== Chlorocebus sabaeus GNL1 – G protein nucleolar 1 (putative) ==

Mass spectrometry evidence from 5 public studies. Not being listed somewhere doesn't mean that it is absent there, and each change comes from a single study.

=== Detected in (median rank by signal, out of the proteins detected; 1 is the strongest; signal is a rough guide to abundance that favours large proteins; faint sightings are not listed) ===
Vero E6 cells  #830 of 5100 (2 studies, 340 to 1300)
Vero E6 cells (Chlorocebus sabaeus with Severe acute respiratory syndrome coronavirus 2)  #1200 of 4300 (4 studies, 1100 to 1700)
COS-7 cells  #2000 of 7900 (1 study)